## Drosophila melanogaster His2B, Histone H2B

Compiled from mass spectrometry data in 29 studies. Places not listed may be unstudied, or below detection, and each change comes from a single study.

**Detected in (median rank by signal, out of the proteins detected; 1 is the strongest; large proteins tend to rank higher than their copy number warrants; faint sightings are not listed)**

- head  rank 58 of 4600 (4 studies, 8 to 120)
- prepupa  rank 82 of 6900 (1 study)
- male accessory gland  rank 53 of 1500 (1 study)
- whole body  rank 96 of 3100 (3 studies, 61 to 230)
- testis  rank 140 of 5700 (1 study)
- S2 cells (Drosophila melanogaster with Cricket paralysis virus)  rank 60 of 750 (2 studies, 5 to 120)
- larva  rank 170 of 5100 (2 studies, 91 to 240)
- female reproductive tract  rank 100 of 1700 (1 study)
- flight muscle  rank 130 of 2200 (1 study)
- S2 cells  rank 150 of 1400 (1 study)
- trachea  rank 270 of 700 (1 study)
- embryo  rank 400 of 1600 (1 study)
- midgut  rank 410 of 1400 (3 studies, 120 to 460)
- preblastoderm embryo extract  rank 560 of 2500 (1 study)
- S2R+ cells  rank 1300 of 4200 (1 study)

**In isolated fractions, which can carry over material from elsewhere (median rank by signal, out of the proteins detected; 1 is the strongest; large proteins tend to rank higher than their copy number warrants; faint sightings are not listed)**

- L2-4 cells, chromatin  rank 2 of 3400 (1 study)
- L2-4 cells, final pellet  rank 2 of 3300 (1 study)
- embryo, nucleus  rank 3 of 3600 (1 study)
- Kc167 cells, nucleus  rank 8 of 3600 (1 study)
- S2 cells, lipid droplets  rank 19 of 4100 (1 study)
- ovarian somatic cells, chromatin  rank 9 of 690 (1 study)
- L2-4 cells, cytoplasm  rank 41 of 3300 (1 study)
- brain, mitochondria  rank 46 of 2000 (1 study)
- L2-4 cells, soluble nuclear extract  rank 120 of 3800 (1 study)
- L2-4 cells, membranes  rank 120 of 3900 (1 study)
- embryo, nuclear matrix  rank 180 of 1300 (1 study)

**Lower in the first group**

- dissected guts of adult male Drosophila melanogaster | P. entomophila infection (6 h) vs uninfected | 1.5x (n=5)
- dissected guts of adult male Drosophila melanogaster | P. entomophila infection (16 h) vs uninfected | 1.5x (n=5)
- dissected guts of adult female Drosophila melanogaster | P. entomophila infection (16 h) vs uninfected | 2.3x (n=5)
- intestines of adult Drosophila melanogaster | lgl mutant vs wild type, at 6 h | 2x (n=3)
- Drosophila melanogaster prepupae | Lsp2 knockdown vs control | 1.5x (n=6)

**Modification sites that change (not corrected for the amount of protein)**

- K106 SUMOylation (diGly remnant on lysine) (P02283): ovaries of adult Drosophila melanogaster, Ni-affinity purified and K-GG enriched | 6xHis-SUMO-TR pull-down vs wild-type control pull-down | quantified only in His-SUMO (n=3)